== Kcnj6 (G protein-activated inward rectifier potassium channel 2), Mus musculus ==

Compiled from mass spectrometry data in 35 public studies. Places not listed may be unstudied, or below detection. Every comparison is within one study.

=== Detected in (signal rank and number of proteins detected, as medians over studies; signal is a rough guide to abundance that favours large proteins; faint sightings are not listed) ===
nucleus accumbens; #1900 of 5400 (1 study)
dentate gyrus; #1800 of 3800 (2 studies, 1500 to 2000)
cerebellum; #3000 of 6600 (3 studies, 2300 to 4500)
hippocampus; #3700 of 6500 (11 studies, middle half 3100 to 3900)
cerebral cortex; #4000 of 7000 (5 studies, 2500 to 5100)
prefrontal cortex; #3800 of 6200 (1 study)
thalamus; #4600 of 8800 (1 study)
brain; #4200 of 6800 (10 studies, middle half 3500 to 4400)

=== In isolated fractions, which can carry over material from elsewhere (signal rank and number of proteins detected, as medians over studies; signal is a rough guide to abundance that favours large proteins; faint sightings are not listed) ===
hippocampus, synaptosomes; #1600 of 8100 (1 study)

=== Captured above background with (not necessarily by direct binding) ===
PSD95 turboID vs no turboID, in streptavidin pull-downs of biotinylated proteins from mouse cortical neurons: quantified only in PSD95 turboID (n=2)
Anxa1-Cre APEX2 pull-down vs Cre-negative control, Lrrk2 G2019S vehicle, in streptavidin pull-downs of APEX2-biotinylated proteins from the striatum of adult mice with Anxa1-Cre-targeted dopamine axons: quantified only in G2019S vehicle (n=3)
Anxa1-Cre APEX2 pull-down vs Cre-negative control, Lrrk2 G2019S vehicle, in streptavidin pull-downs of APEX2-biotinylated proteins from the substantia nigra pars compacta of adult mice with Anxa1-Cre-targeted dopamine neurons: quantified only in G2019S vehicle (n=3)

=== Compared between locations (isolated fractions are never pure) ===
dorsal spinal cord vs dorsal root ganglia, in Mus musculus: quantified only in Spinal cord (n=6)

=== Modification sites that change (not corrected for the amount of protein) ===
T399 phosphorylation (P48542): pilocarpine-induced status epilepticus vs mock treatment, both 4 h after, diazepam given to both, in hippocampus of adult male C57BL/6N mice: 1.3× higher (n=4)
T399 phosphorylation (P48542): pilocarpine-induced status epilepticus vs mock treatment, both 24 h after, diazepam given to both, in hippocampus of adult male C57BL/6N mice: 1.4× higher (n=4)